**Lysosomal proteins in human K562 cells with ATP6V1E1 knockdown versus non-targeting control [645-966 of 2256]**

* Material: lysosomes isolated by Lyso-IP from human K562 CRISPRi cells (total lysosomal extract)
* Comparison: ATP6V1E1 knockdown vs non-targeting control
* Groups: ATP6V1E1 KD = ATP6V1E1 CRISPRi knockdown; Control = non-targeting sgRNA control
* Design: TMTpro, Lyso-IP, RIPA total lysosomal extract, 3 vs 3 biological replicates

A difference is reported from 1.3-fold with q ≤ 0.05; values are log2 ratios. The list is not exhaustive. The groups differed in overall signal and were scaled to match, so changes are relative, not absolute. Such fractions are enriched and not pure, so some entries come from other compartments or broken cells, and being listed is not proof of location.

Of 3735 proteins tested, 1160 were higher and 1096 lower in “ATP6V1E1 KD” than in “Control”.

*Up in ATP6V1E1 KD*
gene name,description,log2 ratio
GOT1,"Aspartate aminotransferase, cytoplasmic",+1.1
TMEM44,Transmembrane protein 44,+1.1
PGAM4,Probable phosphoglycerate mutase 4,+1.1
C1orf198,Uncharacterized protein C1orf198,+1.1
ATP2C1,Calcium-transporting ATPase type 2C member 1,+1.1
IGFBP4,Insulin-like growth factor-binding protein 4,+1.1
PRNP,Major prion protein,+1.1
SFT2D3,Vesicle transport protein SFT2C,+1.1
SORD,Sorbitol dehydrogenase,+1.1
SLC6A9,Sodium- and chloride-dependent glycine transporter 1,+1.1
IKBIP,Inhibitor of nuclear factor kappa-B kinase-interacting protein,+1.1
ESD,S-formylglutathione hydrolase,+1.1
ACVR1B,Activin receptor type-1B,+1.1
GPI,Glucose-6-phosphate isomerase,+1.1
NPEPPS,Puromycin-sensitive aminopeptidase,+1.1
EXTL2,Exostosin-like 2,+1.1
GDI1,Rab GDP dissociation inhibitor alpha,+1.1
ANXA7,Annexin A7,+1.1
ATP4A,Potassium-transporting ATPase alpha chain 1,+1.1
CD44,CD44 antigen,+1.1
RABGGTA,Geranylgeranyl transferase type-2 subunit alpha,+1.1
CHMP7,Charged multivesicular body protein 7,+1.1
REEP5,Receptor expression-enhancing protein 5,+1.1
LAPTM4A,Lysosomal-associated transmembrane protein 4A,+1.1
MGST2,Microsomal glutathione S-transferase 2,+1.1
ORAI2,Protein orai-2,+1.1
SCAP,Sterol regulatory element-binding protein cleavage-activating protein,+1.1
ZDHHC5,Palmitoyltransferase ZDHHC5,+1.1
PGD,"6-phosphogluconate dehydrogenase, decarboxylating",+1.1
SCAMP3,Secretory carrier-associated membrane protein 3,+1.1
BICD1,Protein bicaudal D homolog 1,+1.1
ZFAND2B,AN1-type zinc finger protein 2B,+1.1
TMEM168,Transmembrane protein 168,+1.1
YIF1B,Protein YIF1B,+1.1
FLVCR1,Choline/ethanolamine transporter FLVCR1,+1.1
STMN2,Stathmin-2,+1.1
ECE1,Endothelin-converting enzyme 1,+1.1
STMN1,Stathmin,+1.1
IDH1,Isocitrate dehydrogenase [NADP] cytoplasmic,+1.1
AMPD2,AMP deaminase 2,+1.1
PKLR,Pyruvate kinase PKLR,+1.1
LTBR,Tumor necrosis factor receptor superfamily member 3,+1.1
UBE2NL,Putative ubiquitin-conjugating enzyme E2 N-like,+1.1
TGFBR1,TGF-beta receptor type-1,+1.1
CLDND1,Claudin domain-containing protein 1,+1.1
ZFYVE1,Zinc finger FYVE domain-containing protein 1,+1.1
ATP1A4,Sodium/potassium-transporting ATPase subunit alpha-4,+1.1
WIPI2,WD repeat domain phosphoinositide-interacting protein 2,+1.0
GGA3,ADP-ribosylation factor-binding protein GGA3,+1.0
CSTB,Cystatin-B,+1.0
SLC7A11,Cystine/glutamate transporter,+1.0
SCYL1,N-terminal kinase-like protein,+1.0
SLC35A3,UDP-N-acetylglucosamine transporter,+1.0
GOSR2,Golgi SNAP receptor complex member 2,+1.0
TARS1,"Threonine--tRNA ligase 1, cytoplasmic",+1.0
SFT2D2,Vesicle transport protein SFT2B,+1.0
SLC45A4,Solute carrier family 45 member 4,+1.0
FAM3A,Protein FAM3A,+1.0
ATG16L1,Autophagy-related protein 16-1,+1.0
SLCO4A1,Solute carrier organic anion transporter family member 4A1,+1.0
MBTPS1,Membrane-bound transcription factor site-1 protease,+1.0
ATG4B,Cysteine protease ATG4B,+1.0
MFSD5,Molybdate-anion transporter,+1.0
LASP1,LIM and SH3 domain protein 1,+1.0
CPD,Carboxypeptidase D,+1.0
WASHC2A,WASH complex subunit 2A,+1.0
BROX,BRO1 domain-containing protein BROX,+1.0
KCNK5,Potassium channel subfamily K member 5,+1.0
UBC,Polyubiquitin-C,+1.0
CROCC2,Ciliary rootlet coiled-coil protein 2,+1.0
YIPF6,Protein YIPF6,+1.0
ABCC5,ATP-binding cassette sub-family C member 5,+1.0
AHCY,Adenosylhomocysteinase,+1.0
TMC6,Transmembrane channel-like protein 6,+1.0
TMEM222,Transmembrane protein 222,+1.0
C1GALT1,Glycoprotein-N-acetylgalactosamine 3-beta-galactosyltransferase 1,+1.0
TCP1,T-complex protein 1 subunit alpha,+1.0
UGP2,UTP--glucose-1-phosphate uridylyltransferase,+1.0
ITGAV,Integrin alpha-V,+1.0
UBE2L3,Ubiquitin-conjugating enzyme E2 L3,+1.0
RABL6,Rab-like protein 6,+1.0
EXTL3,Exostosin-like 3,+1.0
STX5,Syntaxin-5,+1.0
CD55,Complement decay-accelerating factor,+1.0
DPP3,Dipeptidyl peptidase 3,+1.0
GALNT6,Polypeptide N-acetylgalactosaminyltransferase 6,+1.0
ALDH1A2,Retinal dehydrogenase 2,+1.0
RAB11FIP1,Rab11 family-interacting protein 1,+1.0
TRAF2,TNF receptor-associated factor 2,+1.0
GYPA,Glycophorin-A,+1.0
CYB561,Transmembrane ascorbate-dependent reductase CYB561,+1.0
TMEM123,Porimin,+1.0
EBAG9,Receptor-binding cancer antigen expressed on SiSo cells,+1.0
WBP1L,WW domain binding protein 1-like,+1.0
ANXA11,Annexin A11,+1.0
DEGS1,Sphingolipid delta(4)-desaturase DES1,+1.0
ANXA5,Annexin A5,+1.0
ATP12A,Potassium-transporting ATPase alpha chain 2,+1.0
NEDD4L,E3 ubiquitin-protein ligase NEDD4-like,+1.0
TRIM59,Tripartite motif-containing protein 59,+1.0
ATP1A1,Sodium/potassium-transporting ATPase subunit alpha-1,+1.0
SLC39A3,Zinc transporter ZIP3,+1.0
TOM1,Target of Myb1 membrane trafficking protein,+1.0
FAM234A,Protein FAM234A,+1.0
NSDHL,"Sterol-4-alpha-carboxylate 3-dehydrogenase, decarboxylating",+1.0
ACY1,Aminoacylase-1,+1.0
RAB6B,Ras-related protein Rab-6B,+1.0
CBS,Cystathionine beta-synthase,+1.0
ZDHHC13,Palmitoyltransferase ZDHHC13,+1.0
ANXA2,Annexin A2,+1.0
TM9SF3,Transmembrane 9 superfamily member 3,+1.0
IER3IP1,Immediate early response 3-interacting protein 1,+1.0
ISOC1,Isochorismatase domain-containing protein 1,+1.0
PAQR3,Progestin and adipoQ receptor family member 3,+1.0
PCBD1,Pterin-4-alpha-carbinolamine dehydratase,+1.0
TM9SF1,Transmembrane 9 superfamily member 1,+1.0
ZDHHC20,Palmitoyltransferase ZDHHC20,+1.0
PTPN23,Tyrosine-protein phosphatase non-receptor type 23,+1.0
MAP1B,Microtubule-associated protein 1B,+1.0
TMED3,Transmembrane emp24 domain-containing protein 3,+1.0
SLC35A1,CMP-sialic acid transporter,+1.0
IKBKG,NF-kappa-B essential modulator,+1.0
UBQLN1,Ubiquilin-1,+0.9
TRAFD1,TRAF-type zinc finger domain-containing protein 1,+0.9
UROD,Uroporphyrinogen decarboxylase,+0.9
LINGO1,Leucine-rich repeat and immunoglobulin-like domain-containing nogo receptor-interacting protein 1,+0.9
JPT1,Jupiter microtubule associated homolog 1,+0.9
PFN1,Profilin-1,+0.9
SLC38A10,Solute carrier family 38 member 10,+0.9
CPNE3,Copine-3,+0.9
MTHFR,Methylenetetrahydrofolate reductase (NADPH),+0.9
UFM1,Ubiquitin-fold modifier 1,+0.9
ENO1,Alpha-enolase,+0.9
PRDX2,Peroxiredoxin-2,+0.9
SLC19A1,Reduced folate transporter,+0.9
DIPK2A,Divergent protein kinase domain 2A,+0.9
ECD,Protein ecdysoneless homolog,+0.9
TMED2,Transmembrane emp24 domain-containing protein 2,+0.9
MTPN,Myotrophin,+0.9
REEP3,Receptor expression-enhancing protein 3,+0.9
SQLE,Squalene monooxygenase,+0.9
CANT1,Soluble calcium-activated nucleotidase 1,+0.9
ITGA5,Integrin alpha-5,+0.9
NHSL3,NHS-like protein 3,+0.9
TMED10,Transmembrane emp24 domain-containing protein 10,+0.9
FAR1,Fatty acyl-CoA reductase 1,+0.9
WDR77,Methylosome protein WDR77,+0.9
HS2ST1,Heparan sulfate 2-O-sulfotransferase 1,+0.9
ADSS2,Adenylosuccinate synthetase isozyme 2,+0.9
NUDCD2,NudC domain-containing protein 2,+0.9
OGA,Protein O-GlcNAcase,+0.9
PCM1,Pericentriolar material 1 protein,+0.9
ADSL,Adenylosuccinate lyase,+0.9
PLIN3,Perilipin-3,+0.9
LMAN2L,VIP36-like protein,+0.9
KALRN,Kalirin,+0.9
ITGB1,Integrin beta-1,+0.9
SARS1,"Serine--tRNA ligase, cytoplasmic",+0.9
TACC1,Transforming acidic coiled-coil-containing protein 1,+0.9
P4HA1,Prolyl 4-hydroxylase subunit alpha-1,+0.9
TMSB10,Thymosin beta-10,+0.9

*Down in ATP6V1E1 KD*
gene name,name,log2 ratio
USP3,Ubiquitin carboxyl-terminal hydrolase 3,-1.2
TEDC1,Tubulin epsilon and delta complex protein 1,-1.2
XRN2,5'-3' exoribonuclease 2,-1.2
RBMX,"RNA-binding motif protein, X chromosome",-1.2
MCM5,DNA replication licensing factor MCM5,-1.2
DDX41,Probable ATP-dependent RNA helicase DDX41,-1.2
ILF2,Interleukin enhancer-binding factor 2,-1.2
HNRNPUL2,Heterogeneous nuclear ribonucleoprotein U-like protein 2,-1.2
CPSF1,Cleavage and polyadenylation specificity factor subunit 1,-1.2
HDGF,Hepatoma-derived growth factor,-1.2
GULP1,PTB domain-containing engulfment adapter protein 1,-1.2
CDK5RAP1,Mitochondrial tRNA methylthiotransferase CDK5RAP1,-1.2
ACIN1,Apoptotic chromatin condensation inducer in the nucleus,-1.2
FUBP1,Far upstream element-binding protein 1,-1.2
SUPT5H,Transcription elongation factor SPT5,-1.2
HMGN3,High mobility group nucleosome-binding domain-containing protein 3,-1.2
SRSF4,Serine/arginine-rich splicing factor 4,-1.2
PSME3,Proteasome activator complex subunit 3,-1.2
WDR74,WD repeat-containing protein 74,-1.2
ABCD4,Lysosomal cobalamin transporter ABCD4,-1.2
MEAF6,Chromatin modification-related protein MEAF6,-1.2
SUN1,SUN domain-containing protein 1,-1.2
DNMT1,DNA (cytosine-5)-methyltransferase 1,-1.2
CIR1,Corepressor interacting with RBPJ 1,-1.2
TCERG1,Transcription elongation regulator 1,-1.2
SLC35F6,Solute carrier family 35 member F6,-1.2
ZNF787,Zinc finger protein 787,-1.2
SRSF10,Serine/arginine-rich splicing factor 10,-1.2
RRAGD,Ras-related GTP-binding protein D,-1.2
API5,Apoptosis inhibitor 5,-1.2
SNW1,SNW domain-containing protein 1,-1.2
CPSF2,Cleavage and polyadenylation specificity factor subunit 2,-1.2
EPB41,Protein 4.1,-1.2
SSB,Lupus La protein,-1.2
NSUN5,28S rRNA (cytosine-C(5))-methyltransferase,-1.2
SAFB2,Scaffold attachment factor B2,-1.2
HMGB1,High mobility group protein B1,-1.2
THRAP3,Thyroid hormone receptor-associated protein 3,-1.2
ACP2,Lysosomal acid phosphatase,-1.2
HNRNPH1,Heterogeneous nuclear ribonucleoprotein H,-1.2
MAGOHB,Protein mago nashi homolog 2,-1.2
SCARB2,Lysosome membrane protein 2,-1.2
TBL3,Transducin beta-like protein 3,-1.2
SCAF4,SR-related and CTD-associated factor 4,-1.2
RBM8A,RNA-binding protein 8A,-1.2
EXOSC9,Exosome complex component RRP45,-1.2
PWP2,Periodic tryptophan protein 2 homolog,-1.2
LRRFIP2,Leucine-rich repeat flightless-interacting protein 2,-1.2
ZNF207,BUB3-interacting and GLEBS motif-containing protein ZNF207,-1.2
TPM3,Tropomyosin alpha-3 chain,-1.2
NOL6,Nucleolar protein 6,-1.2
DAZAP1,DAZ-associated protein 1,-1.2
CLTB,Clathrin light chain B,-1.2
NOL7,U3 small nucleolar RNA-associated protein NOL7,-1.2
HNRNPA2B1,Heterogeneous nuclear ribonucleoproteins A2/B1,-1.2
PSIP1,PC4 and SFRS1-interacting protein,-1.2
TPX2,Targeting protein for Xklp2,-1.2
BCAS2,Pre-mRNA-splicing factor SPF27,-1.2
SRSF7,Serine/arginine-rich splicing factor 7,-1.1
STARD3NL,STARD3 N-terminal-like protein,-1.1
PSEN2,Presenilin-2,-1.1
PGAP6,Post-GPI attachment to proteins factor 6,-1.1
NCSTN,Nicastrin,-1.1
CLTA,Clathrin light chain A,-1.1
PSEN1,Presenilin-1,-1.1
RBM25,RNA-binding protein 25,-1.1
SURF6,Surfeit locus protein 6,-1.1
SAPCD2,Suppressor APC domain-containing protein 2,-1.1
PRPF6,Pre-mRNA-processing factor 6,-1.1
CTNND1,Catenin delta-1,-1.1
SF3A2,Splicing factor 3A subunit 2,-1.1
LLGL1,Lethal(2) giant larvae protein homolog 1,-1.1
DDX39B,Spliceosome RNA helicase DDX39B,-1.1
MACF1,"Microtubule-actin cross-linking factor 1, isoforms 1/2/3/4/5",-1.1
MYO1C,Unconventional myosin-Ic,-1.1
TPM2,Tropomyosin beta chain,-1.1
METTL8,"tRNA N(3)-cytidine methyltransferase METTL8, mitochondrial",-1.1
RRAGC,Ras-related GTP-binding protein C,-1.1
TPM4,Tropomyosin alpha-4 chain,-1.1
SAP18,Histone deacetylase complex subunit SAP18,-1.1
MYH10,Myosin-10,-1.1
PPIL4,Peptidyl-prolyl cis-trans isomerase-like 4,-1.1
MDN1,Midasin,-1.1
NUP50,Nuclear pore complex protein Nup50,-1.1
NASP,Nuclear autoantigenic sperm protein,-1.1
CDK11B,Cyclin-dependent kinase 11B,-1.1
MAP7D1,MAP7 domain-containing protein 1,-1.1
RCC1,Regulator of chromosome condensation,-1.1
LMNA,Prelamin-A/C,-1.1
STEEP1,STING ER exit protein,-1.1
NCL,Nucleolin,-1.1
SNRNP40,U5 small nuclear ribonucleoprotein 40 kDa protein,-1.1
SMARCC2,SWI/SNF complex subunit SMARCC2,-1.1
RAP2B,Ras-related protein Rap-2b,-1.1
TPR,Nucleoprotein TPR,-1.1
PPP1CA,Serine/threonine-protein phosphatase PP1-alpha catalytic subunit,-1.1
SRSF5,Serine/arginine-rich splicing factor 5,-1.1
PNN,Pinin,-1.1
TOP3B,DNA topoisomerase 3-beta-1,-1.1
MYL4,Myosin light chain 4,-1.1
MYL6,Myosin light polypeptide 6,-1.1
SEPTIN9,Septin-9,-1.1
ASTE1,Single-strand DNA endonuclease ASTE1,-1.1
SEPTIN2,Septin-2,-1.1
MSH2,DNA mismatch repair protein Msh2,-1.1
TBC1D10B,TBC1 domain family member 10B,-1.1
NIFK,MKI67 FHA domain-interacting nucleolar phosphoprotein,-1.1
BMS1,Ribosome biogenesis protein BMS1 homolog,-1.1
TEDC2,Tubulin epsilon and delta complex protein 2,-1.1
RSPRY1,RING finger and SPRY domain-containing protein 1,-1.1
SEPTIN6,Septin-6,-1.1
ZC3H18,Zinc finger CCCH domain-containing protein 18,-1.1
TSR3,18S rRNA aminocarboxypropyltransferase,-1.1
BUD31,Protein BUD31 homolog,-1.1
RNPS1,RNA-binding protein with serine-rich domain 1,-1.1
TBC1D24,TBC1 domain family member 24,-1.1
MARK1,Serine/threonine-protein kinase MARK1,-1.1
SMARCC1,SWI/SNF complex subunit SMARCC1,-1.1
TRMT112,Multifunctional methyltransferase subunit TRM112-like protein,-1.1
NHERF2,Na(+)/H(+) exchange regulatory cofactor NHE-RF2,-1.1
PPP1CC,Serine/threonine-protein phosphatase PP1-gamma catalytic subunit,-1.1
CREB1,Cyclic AMP-responsive element-binding protein 1,-1.1
WDR36,WD repeat-containing protein 36,-1.1
SIRT7,NAD-dependent protein deacetylase sirtuin-7,-1.1
SCAF11,Protein SCAF11,-1.1
PRPF3,U4/U6 small nuclear ribonucleoprotein Prp3,-1.1
MYL12B,Myosin regulatory light chain 12B,-1.1
BUD23,18S rRNA (guanine-N(7))-methyltransferase,-1.1
NOM1,Nucleolar MIF4G domain-containing protein 1,-1.1
ZBTB9,Zinc finger and BTB domain-containing protein 9,-1.1
STON2,Stonin-2,-1.1
CHD3,Chromodomain-helicase-DNA-binding protein 3,-1.1
SRSF6,Serine/arginine-rich splicing factor 6,-1.1
BRIX1,Ribosome biogenesis protein BRX1 homolog,-1.1
SLC52A2,"Solute carrier family 52, riboflavin transporter, member 2",-1.1
SART1,U4/U6.U5 tri-snRNP-associated protein 1,-1.1
DEPDC1,DEP domain-containing protein 1A,-1.1
FBL,rRNA 2'-O-methyltransferase fibrillarin,-1.1
MPG,DNA-3-methyladenine glycosylase,-1.1
RRAGA,Ras-related GTP-binding protein A,-1.1
PTRH1,Peptidyl-tRNA hydrolase,-1.1
PES1,Pescadillo homolog,-1.1
DDX23,Probable ATP-dependent RNA helicase DDX23,-1.1
EMG1,Ribosomal RNA small subunit methyltransferase NEP1,-1.1
DHX9,ATP-dependent RNA helicase A,-1.1
COA4,"Cytochrome c oxidase assembly factor 4 homolog, mitochondrial",-1.1
SF3A1,Splicing factor 3A subunit 1,-1.1
SLC12A9,Solute carrier family 12 member 9,-1.1
SMARCA4,SWI/SNF-related matrix-associated actin-dependent regulator of chromatin subfamily A member 4,-1.1
EBNA1BP2,Probable rRNA-processing protein EBP2,-1.1
PRPF8,Pre-mRNA-processing-splicing factor 8,-1.1
CEP135,Centrosomal protein of 135 kDa,-1.1
NSRP1,Nuclear speckle splicing regulatory protein 1,-1.1
ERBIN,Erbin,-1.1
USP39,Ubiquitin carboxyl-terminal hydrolase 39,-1.1
SEPTIN7,Septin-7,-1.1
CLTC,Clathrin heavy chain 1,-1.1
SAGE1,Sarcoma antigen 1,-1.1
CCDC59,Thyroid transcription factor 1-associated protein 26,-1.1
BRD9,Bromodomain-containing protein 9,-1.1
MPHOSPH10,U3 small nucleolar ribonucleoprotein protein MPP10,-1.1